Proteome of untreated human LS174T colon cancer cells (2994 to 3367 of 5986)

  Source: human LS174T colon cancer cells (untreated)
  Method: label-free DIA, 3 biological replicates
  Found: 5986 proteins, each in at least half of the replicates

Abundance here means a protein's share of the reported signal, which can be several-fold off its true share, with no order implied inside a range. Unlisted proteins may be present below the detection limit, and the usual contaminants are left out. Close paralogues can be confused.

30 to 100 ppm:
Acetoacetyl-CoA synthetase (AACS); Iron-sulfur clusters transporter ABCB7, mitochondrial (ABCB7); ATP-binding cassette sub-family F member 3 (ABCF3); Actin-binding LIM protein 1 (ABLIM1); Active breakpoint cluster region-related protein (ABR); Acyl-coenzyme A thioesterase 2, mitochondrial (ACOT2/ACOT1); Acetyl-coenzyme A synthetase, cytoplasmic (ACSS2); Activin receptor type-1 (ACVR1); Acylphosphatase-1 (ACYP1); ADP-dependent glucokinase (ADPGK); Guanidino acid hydrolase, mitochondrial (AGMAT); Type-1 angiotensin II receptor-associated protein (AGTRAP); Succinate-semialdehyde dehydrogenase, mitochondrial (ALDH5A1); Dol-P-Glc:Glc(2)Man(9)GlcNAc(2)-PP-Dol alpha-1,2-glucosyltransferase (ALG10); AMP deaminase 2 (AMPD2); Anaphase-promoting complex subunit 7 (ANAPC7).
Ankyrin-3 (ANK3); Ankyrin repeat domain-containing protein 17 (ANKRD17); Anoctamin-6 (ANO6); AP-3 complex subunit mu-1 (AP3M1); AP-3 complex subunit mu-2 (AP3M2); Brefeldin A-inhibited guanine nucleotide-exchange protein 3 (ARFGEF3); Arfaptin-1 (ARFIP1); Rho GTPase-activating protein 5 (ARHGAP5); Rho guanine nucleotide exchange factor 16 (ARHGEF16); Beta-arrestin-2 (ARRB2); ATP synthase peripheral stalk subunit F6, mitochondrial (ATP5PF); V-type proton ATPase 116 kDa subunit a 2 (ATP6V0A2); V-type proton ATPase subunit C 1 (ATP6V1C1); Methylglutaconyl-CoA hydratase, mitochondrial (AUH); Large proline-rich protein BAG6 (BAG6); Bromodomain adjacent to zinc finger domain protein 2A (BAZ2A).
BolA-like protein 2 (BOLA2); Integrator complex assembly factor BRAT1 (BRAT1); Bromodomain-containing protein 3 (BRD3); Bromodomain-containing protein 4 (BRD4); Complement C4-B (C4B); Soluble calcium-activated nucleotidase 1 (CANT1); F-actin-uncapping protein LRRC16A (CARMIL1); Mitochondrial potassium channel (CCDC51); Cyclin-H (CCNH); Leukocyte surface antigen CD47 (CD47); CD82 antigen (CD82); Cell division cycle protein 23 homolog (CDC23); Cell division cycle protein 27 homolog (CDC27); Cell division control protein 45 homolog (CDC45); Centromere protein F (CENPF); Centrosomal protein of 131 kDa (CEP131).
Carboxylesterase 3 (CES3); Chromatin assembly factor 1 subunit A (CHAF1A); Charged multivesicular body protein 4c (CHMP4C); Chromosome transmission fidelity protein 18 homolog (CHTF18); Protein CIP2A (CIP2A); Cyclin-dependent kinases regulatory subunit 1 (CKS1B); CKLF-like MARVEL transmembrane domain-containing protein 4 (CMTM4); Conserved oligomeric Golgi complex subunit 1 (COG1); Conserved oligomeric Golgi complex subunit 4 (COG4); Conserved oligomeric Golgi complex subunit 7 (COG7); Casein kinase I isoform delta (CSNK1D/CSNK1E); Cathepsin Z (CTSZ); Cullin-2 (CUL2); Cytochrome P450 20A1 (CYP20A1); Acyl-CoA-binding protein (DBI); DDB1- and CUL4-associated factor 7 (DCAF7).
Differentially expressed in FDCP 6 homolog (DEF6); Dehydrogenase/reductase SDR family member 7B (DHRS7B); Putative ATP-dependent RNA helicase DHX57 (DHX57); DIS3-like exonuclease 2 (DIS3L2); DnaJ homolog subfamily C member 13 (DNAJC13); DnaJ homolog subfamily C member 17 (DNAJC17); Dipeptidyl peptidase 9 (DPP9); Dual specificity protein phosphatase 3 (DUSP3); ELL-associated factor 1 (EAF1); Eukaryotic translation initiation factor 1 (EIF1); ELMO domain-containing protein 2 (ELMOD2); Elongator complex protein 1 (ELP1); ER membrane protein complex subunit 8 (EMC8); Echinoderm microtubule-associated protein-like 3 (EML3); Nucleoside diphosphate phosphatase ENTPD5 (ENTPD5); Ephrin type-A receptor 2 (EPHA2).
Epidermal growth factor receptor kinase substrate 8 (EPS8); ELKS/Rab6-interacting/CAST family member 1 (ERC1); DNA excision repair protein ERCC-6-like (ERCC6L); Endoplasmic reticulum-Golgi intermediate compartment protein 3 (ERGIC3); 3'-5' exoribonuclease 1 (ERI1); Endoplasmic reticulum metallopeptidase 1 (ERMP1); Extended synaptotagmin-2 (ESYT2); Envoplakin (EVPL); Exocyst complex component 5 (EXOC5); Exocyst complex component 7 (EXOC7); Exocyst complex component 8 (EXOC8); Protein FAM136A (FAM136A); Fanconi anemia group I protein (FANCI); Fatty acyl-CoA reductase 2 (FAR2); Protocadherin Fat 1 (FAT1); Formin-binding protein 1-like (FNBP1L).
FAD-dependent oxidoreductase domain-containing protein 1 (FOXRED1); Ferritin light chain (FTL); 3-galactosyl-N-acetylglucosaminide 4-alpha-L-fucosyltransferase FUT3 (FUT3); Polypeptide N-acetylgalactosaminyltransferase 6 (GALNT6); Glutamyl-tRNA(Gln) amidotransferase subunit B, mitochondrial (GATB); Glutaryl-CoA dehydrogenase, mitochondrial (GCDH); Gem-associated protein 4 (GEMIN4); GEM-interacting protein (GMIP); Guanine nucleotide-binding protein G(q) subunit alpha (GNAQ); Guanine nucleotide-binding protein G(I)/G(S)/G(O) subunit gamma-5 (GNG5); Dihydroxyacetone phosphate acyltransferase (GNPAT); Golgin subfamily A member 4 (GOLGA4); Golgin subfamily A member 7 (GOLGA7); Protein GOLM2 (GOLM2); Glycogen synthase kinase-3 beta (GSK3B); Very-long-chain (3R)-3-hydroxyacyl-CoA dehydratase 2 (HACD2).
2-hydroxyacyl-CoA lyase 1 (HACL1); Haloacid dehalogenase-like hydrolase domain-containing protein 3 (HDHD3); Hypoxia-inducible factor 1-alpha inhibitor (HIF1AN); Biotin--protein ligase (HLCS); Abasic site processing protein HMCES (HMCES); Histone PARylation factor 1 (HPF1); Heparan sulfate 2-O-sulfotransferase 1 (HS2ST1); (3R)-3-hydroxyacyl-CoA dehydrogenase (HSD17B8); Iron-sulfur cluster assembly factor IBA57, mitochondrial (IBA57); Intercellular adhesion molecule 1 (ICAM1); Intraflagellar transport protein 25 homolog (IFT25); U3 small nucleolar ribonucleoprotein protein IMP3 (IMP3); Inositol monophosphatase 2 (IMPA2); Integrator complex subunit 3 (INTS3); Interferon regulatory factor 3 (IRF3); Iron-sulfur cluster assembly enzyme ISCU (ISCU).
Intersectin-2 (ITSN2); Histone acetyltransferase KAT8 (KAT8); BTB/POZ domain-containing adapter for CUL3-mediated RhoA degradation protein 3 (KCTD10); ER lumen protein-retaining receptor 2 (KDELR2); ER lumen protein-retaining receptor 3 (KDELR3); Uncharacterized protein KIAA1143 (KIAA1143); Kinesin-like protein KIF21A (KIF21A); Kinesin-like protein KIF23 (KIF23); Kinesin-like protein KIF2C (KIF2C); Kinesin light chain 4 (KLC4); Lysine-rich nucleolar protein 1 (KNOP1); Ragulator complex protein LAMTOR1 (LAMTOR1); LEM domain-containing protein 2 (LEMD2); Leucine-rich repeat-containing G-protein coupled receptor 5 (LGR5); Protein lin-7 homolog C (LIN7C); LLGL scribble cell polarity complex component 2 (LLGL2).
Endoplasmic reticulum junction formation protein lunapark (LNPK); Leucine-rich repeat-containing protein 1 (LRRC1); Protein LSM14 homolog B (LSM14B); Core histone macro-H2A.2 (MACROH2A2); Melanoma-associated antigen D2 (MAGED2); Lysosomal alpha-mannosidase (MAN2B1); Microtubule-associated protein RP/EB family member 2 (MAPRE2); Methionine--tRNA ligase, mitochondrial (MARS2); Methyl-CpG-binding protein 2 (MECP2); eEF1A lysine and N-terminal methyltransferase (METTL13); tRNA N(3)-cytidine methyltransferase METTL2B (METTL2B); Lactadherin (MFGE8); Calcium uptake protein 1, mitochondrial (MICU1); Calcium uptake protein 2, mitochondrial (MICU2); Protein MIX23 (MIX23); Muskelin (MKLN1).
Malonyl-CoA decarboxylase, mitochondrial (MLYCD); MOB-like protein phocein (MOB4); Mortality factor 4-like protein 2 (MORF4L2); Mpv17-like protein 2 (MPV17L2); Myelin protein zero-like protein 1 (MPZL1); Maestro heat-like repeat-containing protein family member 1 (MROH1); Large ribosomal subunit protein uL10m (MRPL10); Small ribosomal subunit protein mS25 (MRPS25); Small ribosomal subunit protein uS7m (MRPS7); Transcription termination factor 3, mitochondrial (MTERF3); Serine/threonine-protein kinase mTOR (MTOR); Poly(A) RNA polymerase, mitochondrial (MTPAP); Myotrophin (MTPN); Mitochondrial transcription rescue factor 1 (MTRES1); Mucin-6 (MUC6); Myeloid-associated differentiation marker (MYADM).
Myosin-11 (MYH11); Unconventional myosin-Ie (MYO1E); Unconventional myosin-VI (MYO6); N-acetyl-D-glucosamine kinase (NAGK); NBAS subunit of NRZ tethering complex (NBAS); SH2/SH3 adapter protein NCK1 (NCK1); Protein NDRG1 (NDRG1); NADH dehydrogenase [ubiquinone] 1 alpha subcomplex subunit 2 (NDUFA2); NADH dehydrogenase [ubiquinone] iron-sulfur protein 8, mitochondrial (NDUFS8); NADH dehydrogenase [ubiquinone] flavoprotein 2, mitochondrial (NDUFV2); Protein NEDD1 (NEDD1); Negative elongation factor C/D (NELFCD); NFU1 iron-sulfur cluster scaffold homolog, mitochondrial (NFU1); NF-X1-type zinc finger protein NFXL1 (NFXL1); Nucleolar protein 10 (NOL10); Nucleolar protein 8 (NOL8).
Nardilysin (NRDC); tRNA (cytosine(34)-C(5))-methyltransferase, mitochondrial (NSUN3); 5'(3')-deoxyribonucleotidase, cytosolic type (NT5C); N-terminal Xaa-Pro-Lys N-methyltransferase 1 (NTMT1); ADP-ribose pyrophosphatase, mitochondrial (NUDT9); Protein numb homolog (NUMB); Nucleoporin p58/p45 (NUP58); Nucleolar and spindle-associated protein 1 (NUSAP1); NTF2-related export protein 1 (NXT1); Protein odr-4 homolog (ODR4); Metalloendopeptidase OMA1, mitochondrial (OMA1); Protein OS-9 (OS9); Oxidation resistance protein 1 (OXR1); Serine/threonine-protein kinase PAK 4 (PAK4); Protein PALS2 (PALS2); Protein polybromo-1 (PBRM1).
Proprotein convertase subtilisin/kexin type 9 (PCSK9); Programmed cell death protein 6 (PDCD6); Peroxisomal biogenesis factor 3 (PEX3); Prefoldin subunit 1 (PFDN1); 6-phosphofructo-2-kinase/fructose-2,6-bisphosphatase 2 (PFKFB2); 6-phosphogluconolactonase (PGLS); Phytanoyl-CoA hydroxylase-interacting protein-like (PHYHIPL); PIH1 domain-containing protein 1 (PIH1D1); Pirin (PIR); Putative phospholipase B-like 2 (PLBD2); Pleckstrin homology domain-containing family A member 6 (PLEKHA6); Perilipin-4 (PLIN4); Protein PML (PML); Phosphomevalonate kinase (PMVK); Protein O-glucosyltransferase 1 (POGLUT1); DNA-directed RNA polymerase I subunit RPA2 (POLR1B).
DNA-directed RNA polymerases I and III subunit RPAC1 (POLR1C); DNA-directed RNA polymerase III subunit RPC4 (POLR3D); Protein phosphatase 1B (PPM1B); Serine/threonine-protein phosphatase 2A 56 kDa regulatory subunit alpha isoform (PPP2R5A); Serine/threonine-protein phosphatase 2A 56 kDa regulatory subunit delta isoform (PPP2R5D); Serine/threonine-protein phosphatase 6 catalytic subunit (PPP6C); Salivary acidic proline-rich phosphoprotein 1/2 (PRH1); DNA primase small subunit (PRIM1); Phosphoribosyl pyrophosphate synthase-associated protein 2 (PRPSAP2); Proteasome activator complex subunit 4 (PSME4); Phosphatidylserine synthase 1 (PTDSS1); Tyrosine-protein phosphatase non-receptor type 23 (PTPN23); Periodic tryptophan protein 1 homolog (PWP1); Glutamyl-tRNA(Gln) amidotransferase subunit A, mitochondrial (QRSL1); Ras-related protein Rab-17 (RAB17); Ras-related protein Rab-20 (RAB20).
Ras-related protein Rab-27B (RAB27B); Ran-binding protein 10 (RANBP10); Ras-related protein Rap-2b (RAP2B); Ribonucleoprotein PTB-binding 2 (RAVER2); Serine hydrolase RBBP9 (RBBP9); RNA-binding protein 15 (RBM15); RNA-binding protein 26 (RBM26); RNA-binding protein 27 (RBM27); RNA-binding protein 33 (RBM33); RNA-binding protein 34 (RBM34); RNA-binding motif protein, X-linked 2 (RBMX2); Retinol dehydrogenase 10 (RDH10); Replication factor C subunit 1 (RFC1); Mitochondrial Rho GTPase 1 (RHOT1); RAB7A-interacting MON1-CCZ1 complex subunit 1 (RIMOC1); Serine/threonine-protein kinase RIO1 (RIOK1).
Receptor-interacting serine/threonine-protein kinase 3 (RIPK3); Ribonuclease H2 subunit C (RNASEH2C); E3 ubiquitin-protein ligase RNF123 (RNF123); E3 ubiquitin-protein ligase RNF126 (RNF126); Protein XRP2 (RP2); Pseudouridylate synthase RPUSD2 (RPUSD2); Ribosomal RNA-processing protein 8 (RRP8); Serine/Arginine-related protein 53 (RSRC1); RNA transcription, translation and transport factor protein (RTRAF); Protein S100-A9 (S100A9); SAC3 domain-containing protein 1 (SAC3D1); Histone deacetylase complex subunit SAP30 (SAP30); Protein sel-1 homolog 1 (SEL1L); Ethanolaminephosphotransferase 1 (SELENOI); Septin-8 (SEPTIN8); SHC-transforming protein 1 (SHC1).
Mitochondrial 2-oxodicarboxylate carrier (SLC25A21); Metal cation symporter ZIP14 (SLC39A14); Choline transporter-like protein 1 (SLC44A1); Kanadaptin (SLC4A1AP); Sodium/hydrogen exchanger 3 (SLC9A3); Pre-mRNA-splicing factor SLU7 (SLU7); Structural maintenance of chromosomes flexible hinge domain-containing protein 1 (SMCHD1); Guanine nucleotide exchange protein SMCR8 (SMCR8); Synaptosomal-associated protein 29 (SNAP29); Sorting nexin-6 (SNX6); Sorbin and SH3 domain-containing protein 2 (SORBS2); Spastin (SPAST); Protein spinster homolog 1 (SPNS1); Signal peptide peptidase-like 2B (SPPL2B); Sulfiredoxin-1 (SRXN1); Suppressor of tumorigenicity 14 protein (ST14).
Double-stranded RNA-binding protein Staufen homolog 2 (STAU2); Starch-binding domain-containing protein 1 (STBD1); SUN domain-containing protein 1 (SUN1); Transcription elongation factor SPT4 (SUPT4H1); Deoxyribonuclease TATDN1 (TATDN1); TBC1 domain family member 5 (TBC1D5); F-box-like/WD repeat-containing protein TBL1X (TBL1X/TBL1XR1); F-box-like/WD repeat-containing protein TBL1XR1 (TBL1XR1); Tyrosyl-DNA phosphodiesterase 2 (TDP2); Dimethyladenosine transferase 2, mitochondrial (TFB2M); Tuftelin-interacting protein 11 (TFIP11); TGF-beta receptor type-2 (TGFBR2); Mitochondrial import inner membrane translocase subunit Tim17-B (TIMM17B); Tight junction protein ZO-3 (TJP3); Talin-2 (TLN2); Delta(14)-sterol reductase TM7SF2 (TM7SF2).
BOS complex subunit TMEM147 (TMEM147); Transmembrane protein 209 (TMEM209); Transmembrane protein 230 (TMEM230); Cell cycle control protein 50A (TMEM30A); Trimeric intracellular cation channel type B (TMEM38B); Mitochondrial import receptor subunit TOM7 homolog (TOMM7); Tropomyosin beta chain (TPM2); Zinc finger protein RFP (TRIM27); tRNA (guanine(37)-N(1))-methyltransferase (TRMT5); CCA tRNA nucleotidyltransferase 1, mitochondrial (TRNT1); Tetraspanin-13 (TSPAN13); Tetratricopeptide repeat protein 27 (TTC27); Gamma-tubulin complex component 2 (TUBGCP2); Golgi apparatus membrane protein TVP23 homolog C (TVP23C/TVP23B); UDP-N-acetylhexosamine pyrophosphorylase-like protein 1 (UAP1L1); E3 ubiquitin-protein ligase UBR2 (UBR2).
Putative E3 ubiquitin-protein ligase UBR7 (UBR7); Ubiquitin-fold modifier 1 (UFM1); E3 ubiquitin-protein ligase UHRF1 (UHRF1); Uridine 5'-monophosphate synthase (UMPS); Regulator of nonsense transcripts 2 (UPF2); Regulator of nonsense transcripts 3B (UPF3B); Cytochrome b-c1 complex subunit 7 (UQCRB); Ubiquitin carboxyl-terminal hydrolase 19 (USP19); Vesicle-associated membrane protein 7 (VAMP7); Vacuolar protein sorting-associated protein 51 homolog (VPS51); Vacuolar protein sorting-associated protein 52 homolog (VPS52); Vesicle transport through interaction with t-SNAREs homolog 1A (VTI1A); von Willebrand factor A domain-containing protein 8 (VWA8); WASH complex subunit 2A (WASHC2A); WD repeat and FYVE domain-containing protein 1 (WDFY1); WD repeat-containing protein 48 (WDR48).
WD repeat-containing protein 5 (WDR5); tRNA (34-2'-O)-methyltransferase regulator WDR6 (WDR6); WD repeat-containing protein 70 (WDR70); Exportin-6 (XPO6); Exportin-T (XPOT); Tyrosine-protein kinase Yes (YES1); Zinc finger MYM-type protein 3 (ZMYM3); Zinc finger protein 346 (ZNF346).

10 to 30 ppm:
Protein AAR2 homolog (AAR2); tRNA endonuclease ANKZF1 (ANKZF1); Tether containing UBX domain for GLUT4 (ASPSCR1); Cdc42 effector protein 1 (CDC42EP1); Borealin (CDCA8); 2-methoxy-6-polyprenyl-1,4-benzoquinol methylase, mitochondrial (COQ5); Cytochrome c oxidase subunit 7B, mitochondrial (COX7B); Cullin-5 (CUL5); Probable ATP-dependent RNA helicase DHX35 (DHX35); 2-(3-amino-3-carboxypropyl)histidine synthase subunit 2 (DPH2); Dr1-associated corepressor (DRAP1).
Phospholipid hydroperoxide glutathione peroxidase GPX4 (GPX4); Mitotic spindle assembly checkpoint protein MAD1 (MAD1L1); Serine/threonine-protein kinase MARK2 (MARK2); Mediator of RNA polymerase II transcription subunit 23 (MED23); Mitochondrial fission factor (MFF); Alpha-1,6-mannosyl-glycoprotein 2-beta-N-acetylglucosaminyltransferase (MGAT2); NEDD4 family-interacting protein 1 (NDFIP1); NADH dehydrogenase [ubiquinone] 1 alpha subcomplex subunit 5 (NDUFA5); Nitric oxide-associated protein 1 (NOA1); Oxidized purine nucleoside triphosphate hydrolase (NUDT1); Receptor-interacting serine/threonine-protein kinase 1 (RIPK1).
Lysine-specific demethylase 9 (RSBN1); Thioredoxin reductase-like selenoprotein T (SELENOT); Sorting nexin-27 (SNX27); Serum response factor-binding protein 1 (SRFBP1); Polycomb protein SUZ12 (SUZ12); TLC domain-containing protein 4 (TLCD4); Target of Myb1 membrane trafficking protein (TOM1); tRNA (guanine(10)-N(2))-methyltransferase TRMT11 (TRMT11).